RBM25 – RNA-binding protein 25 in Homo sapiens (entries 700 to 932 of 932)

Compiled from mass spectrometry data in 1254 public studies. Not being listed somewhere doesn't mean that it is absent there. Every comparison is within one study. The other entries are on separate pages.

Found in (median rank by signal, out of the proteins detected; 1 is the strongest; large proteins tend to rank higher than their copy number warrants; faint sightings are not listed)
- brain; rank 2500 of 5100 (3 studies, 2200 to 2900)
- high-grade glioma; rank 2400 of 4600 (1 study)
- HCC1937 cells; rank 2200 of 4100 (1 study)
- stratum corneum; rank 2100 of 3500 (1 study)
- honeycomb cyst airway; rank 2200 of 3500 (1 study)
- hippocampus; rank 2600 of 5300 (1 study)
- colon; rank 2400 of 4400 (6 studies, 950 to 3200)
- skin organoid epidermis; rank 3100 of 7100 (1 study)
- meninges; rank 2000 of 3100 (1 study)
- heart left ventricle; rank 2700 of 5500 (3 studies, 1300 to 2800)
- OVSAHO cells; rank 2600 of 5000 (1 study)
- mesangial cells; rank 3100 of 6800 (1 study)
- urinary bladder; rank 2500 of 4600 (1 study)
- interventricular septum; rank 2800 of 5400 (1 study)
- jejunal enterocytes; rank 3000 of 6200 (1 study)
- endometrium; rank 2400 of 4000 (1 study)
- gingival fibroblasts (Homo sapiens with Human alphaherpesvirus 1); rank 2800 of 5200 (1 study)
- thoracic aorta; rank 3200 of 6800 (1 study)
- coronary artery smooth muscle cells; rank 2400 of 3600 (2 studies, 2300 to 2400)
- subcutaneous adipose tissue; rank 2700 of 4800 (2 studies, 1900 to 3600)
- IMR-90 cells; rank 3400 of 7500 (1 study)
- mammary xenograft tumor (Homo sapiens with Mus musculus); rank 3600 of 8100 (1 study)
- jejunal enteroids; rank 3300 of 6700 (1 study)
- rectal cancer; rank 2600 of 4000 (1 study)
- entorhinal cortex; rank 2800 of 4800 (1 study)
- cardiac fibroblasts; rank 2600 of 3900 (1 study)
- cerebral cortex; rank 3200 of 5600 (3 studies, 2700 to 3500)
- right atrium; rank 3200 of 5200 (2 studies, 2700 to 3600)
- left ventricle; rank 3400 of 6100 (2 studies)
- germinal vesicle oocytes; rank 3400 of 6000 (1 study)
- 2-cell embryo; rank 3500 of 6100 (1 study)
- jejunal mucosa; rank 3700 of 6400 (1 study)
- anterior lens capsule; rank 3700 of 5500 (1 study)
- left atrium; rank 3700 of 5300 (1 study)

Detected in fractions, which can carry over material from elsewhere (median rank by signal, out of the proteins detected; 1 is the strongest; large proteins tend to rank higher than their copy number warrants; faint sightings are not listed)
- HEK293T cells, FUS droplets; rank 48 of 2400 (1 study)
- HAP1 cells, mitochondria; rank 54 of 2700 (1 study)
- KU812 cells, RNA-binding proteome; rank 43 of 1400 (1 study)
- RPE1 cells, chromatin; rank 120 of 4600 (1 study)
- HAP1 cells, nucleus; rank 130 of 2400 (1 study)
- Huh7 cells, nucleus; rank 180 of 4200 (1 study)
- HEK293 cells, chromatin; rank 190 of 4500 (1 study)
- fibroblasts, nucleus; rank 280 of 6600 (1 study)
- REH cells, nucleus; rank 130 of 1400 (1 study)
- fibroblasts, nucleus (Homo sapiens with Murine respirovirus); rank 290 of 6600 (1 study)
- KBM-7 cells, chromatin; rank 240 of 3200 (1 study)
- HEK293 cells, Sarkosyl-soluble fraction; rank 250 of 3300 (1 study)
- U2OS cells, SDS-insoluble fraction; rank 140 of 1000 (1 study)
- HEK293F cells, nucleus; rank 350 of 5100 (1 study)
- HL-60 cells, nucleus; rank 180 of 1300 (1 study)
- Jurkat cells, nucleus; rank 230 of 1900 (1 study)
- U2OS cells, nucleus; rank 260 of 2300 (2 studies, 230 to 280)
- HEK293 cells, nucleoplasm; rank 330 of 3700 (2 studies, 270 to 390)
- MDA-MB-231 cells, nucleus; rank 380 of 4600 (1 study)
- SU-DHL-5 cells, chromatin; rank 330 of 3400 (1 study)
- PC-3 cells, membranes; rank 410 of 4600 (1 study)
- U2OS cells, chromatin; rank 360 of 3600 (2 studies, 330 to 390)
- naive pluripotent stem cells, chromatin; rank 460 of 5600 (1 study)
- BEAS-2B cells, nucleus; rank 370 of 3600 (1 study)
- EBV B lymphoblastoid cells, cell surface; rank 340 of 2700 (1 study)
- U2OS cells, microtubule-enriched residue; rank 360 of 2800 (1 study)
- BV-173 cells, cell surface; rank 350 of 2500 (1 study)
- HCT116 cells, nucleus; rank 400 of 3100 (4 studies, 93 to 1200)
- RS4;11 cells, cell surface; rank 380 of 2600 (1 study)
- RPMI 8226 cells, cell surface; rank 420 of 2900 (2 studies, 350 to 480)
- REH cells, cell surface; rank 390 of 2300 (1 study)
- SEM cells, cell surface; rank 430 of 2400 (1 study)
- ARH-77 cells, cell surface; rank 450 of 2500 (1 study)
- L363 cells, cell surface; rank 500 of 3000 (1 study)
- HEK293 cells, nucleus; rank 320 of 1200 (1 study)
- coronary artery endothelial cells, nucleus; rank 330 of 1200 (1 study)
- SH-SY5Y cells, cell surface; rank 470 of 2300 (1 study)
- KOPN-8 cells, cell surface; rank 460 of 2100 (1 study)
- pancreatic cancer cell lines, culture medium; rank 660 of 4100 (1 study)
- T47D cells, mitochondria; rank 470 of 2100 (1 study)
- lung cancer cell lines, culture medium; rank 680 of 4100 (1 study)
- AMO-1 cells, cell surface; rank 570 of 2600 (3 studies, 480 to 1000)
- A549 cells, nucleus; rank 440 of 1500 (1 study)
- cancer-associated fibroblasts, culture medium; rank 740 of 4100 (1 study)
- SUP-B15 cells, cell surface; rank 560 of 2300 (1 study)
- fetal cortex cerebroids, soluble ECM fraction; rank 620 of 2800 (1 study)
- NCI-H358 cells in decellularized lung scaffold, extracellular matrix extract (Homo sapiens with Rattus norvegicus); rank 640 of 3000 (1 study)
- rhabdomyosarcoma cells, membranes; rank 790 of 4500 (1 study)
- kidney organoids, cellular fraction; rank 770 of 4100 (1 study)
- TOM-1 cells, cell surface; rank 580 of 2300 (1 study)
- MDA-MB-231 cells, mitochondria; rank 550 of 2100 (1 study)
- myeloma plasma cells, cell surface; rank 550 of 2000 (1 study)
- BEL-1 cells, cell surface; rank 590 of 2300 (1 study)
- fibroblasts, mitochondria; rank 590 of 2300 (1 study)
- HD-MB03 cells, nucleus; rank 580 of 2200 (1 study)
- colorectal cancer cell lines, culture medium; rank 810 of 4100 (1 study)
- foreskin fibroblasts, nucleus; rank 860 of 4500 (1 study)
- BLaER1 cells, chromatin; rank 890 of 4800 (1 study)
- K562 cells, NP-40-soluble fraction; rank 970 of 5400 (1 study)
- MIA PaCa-2 cells, membranes; rank 650 of 2300 (1 study)
- HEK293 cells, exported nanoparticle-condensate complexes; rank 690 of 2500 (1 study)
- engineered vascular tissue, ECM-enriched extract (guanidine); rank 1300 of 7800 (1 study)
- HCT116 cells, cytoplasm; rank 830 of 3200 (1 study)
- PNT2 cells, membranes; rank 840 of 3000 (1 study)
- brain microvascular endothelial cells, extracellular vesicles; rank 820 of 2900 (1 study)
- HBEC34-KT cells, culture medium; rank 1200 of 5000 (1 study)
- HEK293T cells, microsomes; rank 1300 of 6400 (1 study)
- 16HBE14o- cells, microvesicles; rank 1100 of 3800 (1 study)
- kidney organoids, extracellular matrix; rank 1000 of 3500 (1 study)
- cerebral cortex, microvessels; rank 1600 of 6100 (1 study)
- LS1034 cells, culture medium; rank 1600 of 5700 (1 study)
- glioblastoma cells, mitochondria-associated membranes; rank 2100 of 7500 (1 study)
- IMR-90 cells, insoluble fraction; rank 2200 of 7300 (1 study)

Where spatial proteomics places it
- nucleus; U2OS cells, NCI-H1568 cells, NCI-H1975 cells, NCI-H2009 cells, NCI-H727 cells, liver, SGBS adipocytes, SGBS preadipocytes, THP-1 cells, iNeurons, CFBE41o- cells

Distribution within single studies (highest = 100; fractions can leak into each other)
- HCC1937 cells 100, MDA-MB-453 cells 70, SUM185PE cells 68, HCC1599 cells 31, down to BT-549 cells 20
- OCI-AML3 cells 100, KG-1a cells 99, Mono-Mac-6 cells 96, Kasumi-1 cells 94, down to HL-60 cells 46
- PNT2 cells membranes 100, SK-BR-3 cells membranes 65, Caco-2 cells membranes 24
- induced pluripotent stem cells 100, iPSC-derived endothelial cells 32, HUVEC 32
- fractions of trophectoderm stem cells: whole 100
- stromal vascular fraction 100, white adipose tissue 67, adipocytes 29
- SNU-182 cells 100, Hep3B cells 64, HepG2 cells 63, PH5CH hepatocytes 62, down to PLC/PRF/5 cells 47
- MIA PaCa-2 cells 100, PANC-1 cells 81, SW1990 cells 71, AsPC-1 cells 56, down to Panc 10.05 cells 38
- SNU-182 cells 100, Hep3B cells 64, HepG2 cells 63, PH5CH cells 62, down to PLC/PRF/5 cells 47
- A2780 cells 100, IGROV1 cells 93, JHOC-5 cells 76, NIH:OVCAR-3 cells 74, down to OVSAHO cells 48
- fractions of neural stem cells: nucleus 100, whole 35, cytosol 21
- fractions of HEK293T cells: whole 100, microsomes 56, REEP5-positive ER membrane vesicles 35
- fractions of HEK293T cells: whole 100, microsomes 59, SEC61b-positive ER membrane vesicles 48

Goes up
- PeS-9 (4 µM, 4 h) vs DMSO vehicle — human 22Rv1 prostate cancer cells — 1.6x (n=3)
- PeS-9 (4 µM, 48 h) vs DMSO vehicle — human 22Rv1 prostate cancer cells — 1.6x (n=3)
- NS1 G184R vs NS1 G184 virus (dsRNA-binding mutant, F103/M106 background) — human A549 cells — 1.5x (n=6)
- SARS-CoV-2 infection vs mock — primary human brain astrocytes cultured from healthy cortical tissue — 1.3x (n=3)
- HIV-1 and SARS-CoV-2 co-infection vs mock — primary human brain astrocytes cultured from healthy cortical tissue — 1.6x (n=3)
- SARS-CoV infection vs mock, both vehicle-treated — primary normal human bronchial epithelial cells (NHBE) grown in culture — 1.9x (n=6)
- SARS-CoV-2 infection vs mock, both vehicle-treated — primary normal human bronchial epithelial cells (NHBE) grown in culture — 1.7x (n=6)
- colorectal cancer tumor vs adjacent normal tissue — colon tissue from colorectal cancer patients — 1.8x (n=45)
- indisulam (24 h) vs DMSO — human HCT116 cells — 1.5x (n=6)
- Httex1 72Q vs Httex1 16Q — urea-soluble insoluble fraction of human HEK293 cells transfected with huntingtin exon 1 constructs — 2.5x (n=3)
- Httex1 72Q-GFP vs GFP alone — urea-soluble insoluble fraction of human HEK293 cells transfected with huntingtin exon 1 constructs — 1.5x (n=3)
- poliovirus (3 h) vs mock — polysomes isolated from human Huh7 cells — 6.4x (n=3)
- poliovirus (4 h) vs mock — polysomes isolated from human Huh7 cells — 10x (n=3)
- day 7 vs day 0 of differentiation — human imBMEP-A immortalized bone marrow erythroid progenitor cells — 1.6x (n=8)
- iPSC 201B7 vs parental dermal fibroblasts — human induced pluripotent stem cells 201B7 vs human dermal fibroblasts HDF1388 in culture — 2.7x (n=3)
- JC polyomavirus infection (day 21) vs mock infection — small extracellular vesicles from the supernatant of human iPSC-derived astrocytes — 6.4x (n=4)
- JC polyomavirus infection (day 28) vs mock infection — small extracellular vesicles from the supernatant of human iPSC-derived astrocytes — 9x (n=4)
- day 13 of differentiation vs day 0 iPSCs — human Ff-I01 iPSCs differentiated into hepatocyte-like cells in 2D culture — 1.4x (n=3)
- day 17 of differentiation vs day 0 iPSCs — human Ff-I01 iPSCs differentiated into hepatocyte-like cells in 2D culture — 2.7x (n=2)
- PMA vs untreated, in SNORD91A-inactivated cells — human K562 cells with SNORD91A gene inactivated — 1.6x (n=4)
- severe alcohol-related hepatitis vs alcohol-related cirrhosis — RIPA-insoluble protein fraction of human liver tissue — 3x (n=11)
- wild-type COX4I1 cDNA vs empty vector — mitochondria isolated from COX4I1-knockout human MOLM-13 leukemia cells — 1.5x (n=3)
- acinar cell carcinoma vs normal — formalin-fixed paraffin-embedded pancreas tissue from people — 1.7x (n=9)
- pancreatoblastoma vs normal — formalin-fixed paraffin-embedded pancreas tissue from people — 2.1x (n=9)
- oxaliplatin vs untreated, both with scramble siRNA — human SW620 colorectal cancer cells — 2.8x (n=3)
- oxaliplatin vs untreated, both with OGT knockdown — human SW620 colorectal cancer cells — 2.3x (n=3)
- TNF plus cycloheximide (24 h) vs before treatment — culture supernatant of human THP-1 cells — 4.4x (n=4)

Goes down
- osteogenic induction for 14 days vs growth medium (day 0), mock control cells — human ASC/TERT1 adipose-derived mesenchymal stem cells carrying an empty vector — 1.6x (n=3)
- STBD1 siRNA knockdown vs control siRNA — human clear cell renal cell carcinoma (ccRCC) cell line cells — 1.5x (n=3)
- neurons vs neural progenitor cells — cortical neurons differentiated from human induced pluripotent stem cells vs neural progenitor cells differentiated from human induced pluripotent stem cells — 1.6x (n=6)
- cortical organoids (BrainPhys medium) vs undifferentiated iPSCs — 10-week cortical organoids differentiated from human induced pluripotent stem cells vs human induced pluripotent stem cells (UCLiOO017-A-1 line) — 2.8x (n=3)
- conversion into adipocyte-like cells vs non-converted fibroblasts — normal human dermal fibroblasts cultured in vitro — 2.3x (n=6)
- cysteine-free medium vs complete medium (24 h) — human HEK293T cells — 2.1x (n=4)
- ionizing radiation-induced senescence vs proliferating cells — human hTERT RPE-1 retinal pigment epithelial cells — 2x (n=4)
- induced hepatocytes vs iPSCs, both control — induced hepatocytes differentiated from human iPSCs in culture vs human induced pluripotent stem cells — 1.6x (n=5)
- Ngn2-induced neurons (18 days) vs hiPSCs — human hiPSC-derived Ngn2-induced neurons vs human hiPSCs — 2.4x (n=2)
- day 1 vs day 0 of neuronal differentiation — H9 human embryonic stem cells differentiating into induced neurons by NGN2 induction — 1.7x (n=2)
- day 2 vs day 0 of neuronal differentiation — H9 human embryonic stem cells differentiating into induced neurons by NGN2 induction — 1.8x (n=2)
- day 4 vs day 0 of neuronal differentiation — H9 human embryonic stem cells differentiating into induced neurons by NGN2 induction — 1.7x (n=2)
- day 6 vs day 0 of neuronal differentiation — H9 human embryonic stem cells differentiating into induced neurons by NGN2 induction — 1.6x (n=2); this study has 3 more such comparisons
- 9 days of differentiation vs undifferentiated iPSCs — human iPSC-derived NGN2-induced glial-free excitatory neurons (igNeurons) differentiated from iPSCs — 2.4x (n=3)
- day 40 neurons vs undifferentiated iPSCs — human iPSC-derived NGN2-induced glial-free excitatory neurons (igNeurons) differentiated from iPSCs — 6.9x (n=3)
- day 7 of neuronal induction vs undifferentiated iPSCs — human iPSC-derived cells carrying doxycycline-inducible NGN2, cultured feeder-free — 1.7x (n=3)
- day 14 of neuronal induction vs undifferentiated iPSCs — human iPSC-derived cells carrying doxycycline-inducible NGN2, cultured feeder-free — 2.2x (n=3)
- day 60 vs day 5 of maturation, wild type — human iPSC-derived cardiomyocytes — 2.3x (n=3)
- day 60 vs day 5 of maturation, cTnC D65A mutant — human iPSC-derived cardiomyocytes — 2.5x (n=3)
- iPSC-derived endothelial cells (day 21) vs undifferentiated iPSCs — human iPSC-derived endothelial cells vs human induced pluripotent stem cells — 2.8x (n=3)
- day 17 of differentiation vs day 0 — human induced pluripotent stem cells differentiated into keratinocytes in culture — 1.5x (n=5)
- day 10 of neuronal differentiation vs undifferentiated iPSCs — human KOLF2.1J iPSCs differentiated into neurons in culture — 1.7x (n=5)
- day 14 of neuronal differentiation vs undifferentiated iPSCs — human KOLF2.1J iPSCs differentiated into neurons in culture — 1.8x (n=5)
- day 21 of neuronal differentiation vs undifferentiated iPSCs — human KOLF2.1J iPSCs differentiated into neurons in culture — 2x (n=5)
- day 28 of neuronal differentiation vs undifferentiated iPSCs — human KOLF2.1J iPSCs differentiated into neurons in culture — 3x (n=5)
- heat shock (0 h recovery) vs mock shock — NP-40-soluble proteins of human K562 cells — 1.5x (n=3)
- heat shock (1 h recovery) vs mock shock — NP-40-soluble proteins of human K562 cells — 1.3x (n=3)
- heat shock (2 h recovery) vs mock shock — NP-40-soluble proteins of human K562 cells — 1.5x (n=3)
- MYLIP knockdown vs non-targeting control — lysosomes isolated by Lyso-IP from human K562 CRISPRi cells (total lysosomal extract) — 1.3x (n=3)
- ATP6V1E1 knockdown vs non-targeting control — lysosomes isolated by Lyso-IP from human K562 CRISPRi cells (total lysosomal extract) — 2.2x (n=3)
- differentiation day 4 (96 h) vs proliferating myoblasts (day -1) — immortalized human KM155C25 skeletal muscle satellite cells — 1.3x (n=3)
- M1 macrophages vs monocytes — monocyte-derived myeloid cells from healthy human blood donors vs monocytes from healthy human blood donors — 1.7x (n=3)
- M2 macrophages vs monocytes — monocyte-derived myeloid cells from healthy human blood donors vs monocytes from healthy human blood donors — 1.7x (n=3)
- hypoxia (1% O2) vs normoxia — mitochondria isolated from human MCF-7 cells — 3.7x
- palbociclib (7 days) vs DMSO, in serum-containing medium — human MDA-MB-231 breast cancer cells — 1.7x (n=2)
- palbociclib (7 days) vs DMSO, serum-free medium for the last 24 h — human MDA-MB-231 breast cancer cells — 1.5x (n=3)
- wheldone (1 µM, 24 h) vs DMSO — human OV231 ovarian cancer cells — 1.6x (n=3)
- day 8 vs day 0 of neuronal induction, 2D culture — human ReNcell neural stem cells differentiated into neurons — 1.3x (n=2)
- day 18 vs day 0 of neuronal induction, 2D culture — human ReNcell neural stem cells differentiated into neurons — 1.5x (n=2)
- periprosthetic joint infection vs non-infectious arthroplasty failure — sonicate fluid from arthroplasty components removed at revision surgery from people — 1.7x (n=24)
- ERAP1 inhibitor compound 3 (10 µM, 6 days) vs DMSO control — human THP-1 leukemia cells — 1.6x (n=3)
- aging vs control — human WI-38 fibroblast cells — 2x

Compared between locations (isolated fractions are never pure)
- embryonal carcinoma cells vs foreskin fibroblasts — Homo sapiens — 2.1x higher (n=3)
- primary adipocytes vs stromal vascular fraction — Homo sapiens — 2.9x lower (n=7)
- nucleus vs cytosol, resting cells — Homo sapiens CD4+ T cells — 11x higher (n=3)
- isolated cerebral vessels vs bulk cortical tissue — cortical brain tissue of healthy adult humans — 2.4x higher (n=4)
- nucleus vs cytoplasm in mock-infected cells — Homo sapiens cultured cells — 52x higher (n=4)
- embryonic stem cells vs foreskin fibroblasts — Homo sapiens — 1.8x higher (n=3)
- fibroblasts vs iPSCs — Homo sapiens — 1.6x lower (n=3)
- foreskin fibroblasts vs H9 embryonic stem cells — Homo sapiens — 1.4x lower (n=3)
- foreskin fibroblasts vs HS980 embryonic stem cells — Homo sapiens — 1.6x lower (n=3)
- nuclear vs cytoplasmic fraction, mock-infected — Homo sapiens foreskin fibroblasts — 4.1x higher (n=3)
- nuclear fraction vs cytoplasmic fraction — Homo sapiens HEK293F cells — 28x higher (n=4)
- microsomes vs cell lysate — human HEK293T cells expressing cleavable epitope-tagged REEP5 — 1.8x lower (n=3)
- microsomes vs cell lysate — human HEK293T cells expressing cleavable epitope-tagged SEC61b — 1.8x lower (n=3)
- HUVECs vs iPSCs — Homo sapiens — 3x lower (n=3)
- neurites vs somata, wild-type ZNF804A — Homo sapiens iPSC-derived cortical neurons — 2.4x lower (n=5)
- liver sinusoidal endothelial cells vs hepatocytes — Homo sapiens — 2.3x higher (n=3)
- nucleus vs whole cell input — human neural stem cells — 2.8x higher (n=4)
- nucleus vs cytosol — human neural stem cells — 4.4x higher (n=4)
- stroma vs tumor epithelium — Homo sapiens — 2.3x lower (n=15)
- RKO cells vs iPSCs — Homo sapiens — 1.6x lower (n=3)

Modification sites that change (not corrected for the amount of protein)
- S583 phosphorylation (P49756): CT45 siRNA vs control siRNA, untreated — human 59M ovarian cancer cells — 1.5x lower (n=4)
- S583 phosphorylation (P49756): monkeypox virus infection (24 h) vs mock — human foreskin fibroblast HFF-1 cells — 1.7x higher (n=5)
- S583 phosphorylation (P49756): okadaic acid vs untreated — human retinal pigment epithelial cells — 1.4x lower (n=3)
- S583 phosphorylation (P49756): DYRK1B-SFB overexpression (doxycycline, 36 h) vs DYRK1B control line — human RPE1 epithelial cells — 1.4x lower (n=2)
- S677 phosphorylation (P49756): SARS-CoV-2 infection (24 h) vs mock — human A549-ACE2 cells — 1.7x lower (n=3)
- S677 phosphorylation (P49756): 30 min anti-IgM stimulation vs unstimulated, both with DMSO solvent — human BL-2 Burkitt lymphoma cells — 1.3x lower (n=2)
- S677 phosphorylation (P49756): MRTX1257 (24 h) vs DMSO — human NCI-H358 lung cancer cells — 1.3x higher (n=4)
- S677 phosphorylation (P49756): USP7 inhibitor (2 h) vs untreated — human retinal pigment epithelial cells — 1.9x lower (n=3)
- S677 phosphorylation (P49756): USP7 inhibitor (4 h) vs untreated — human retinal pigment epithelial cells — 2.4x lower (n=2)
- S677 phosphorylation (P49756): DYRK1B-SFB overexpression (doxycycline, 36 h) vs DYRK1B control line — human RPE1 epithelial cells — 1.5x lower (n=2)
- S677 phosphorylation (P49756): 2 µM rosiglitazone vs solvent control — differentiated human SGBS adipocytes at day 12 — 4.9x higher (n=4)
- S677 phosphorylation (P49756): differentiated adipocytes (solvent) vs preadipocytes — differentiated human SGBS adipocytes at day 12 vs human SGBS preadipocytes — 35x lower (n=4)
- S677 phosphorylation (P49756): SCF (30 min) vs untreated — human skin-derived mast cells cultured from skin — 1.6x lower (n=3)
- S677 phosphorylation (P49756): SCF (30 min) vs untreated — human skin-derived mast cells cultured from foreskin tissue — 1.6x lower (n=3)
- S677 phosphorylation (P49756): lipid-tethered Siglec-9 glycopolypeptide vs vehicle, both with LPS for 5 min — CMAS knockout THP-1 macrophages stimulated with LPS — 1.6x lower (n=3)
- S683 phosphorylation (P49756): HBSS starvation (1 h) vs fed DMEM — human A549 cells — 1.5x lower (n=6)
- S683 phosphorylation (P49756): orthochromatic stage vs polychromatophilic stage — FACS-sorted erythroid cells from in vitro differentiation of human CD34+ hematopoietic stem and progenitor cells — 2.4x lower (n=4)
- S683 phosphorylation (P49756): cisplatin for 24 h vs untreated, V5-CT45 cells — human OVCAR5 ovarian cancer cells — 1.6x higher (n=4)
- S683 phosphorylation (P49756): vvDD-IL2 vaccinia virus infection vs mock — human PANC-1 pancreatic carcinoma cells — 1.8x lower (n=4)
- S683 phosphorylation (P49756): LB-100 (4 µM, 12 h) vs untreated — human SW-480 colorectal adenocarcinoma cells — 3.6x higher (n=4)
- S683 phosphorylation (P49756): 10 µM ALGERNON (72 h) vs untreated — human U251 glioblastoma cells — 1.7x higher (n=4)
- S703 phosphorylation (P49756): DYRK1B-SFB overexpression (doxycycline, 36 h) vs DYRK1B control line — human RPE1 epithelial cells — 1.9x higher (n=2)
- T731 phosphorylation (P49756): vvDD-IL2 vaccinia virus infection vs mock — human PANC-1 pancreatic carcinoma cells — 1.4x lower (n=4)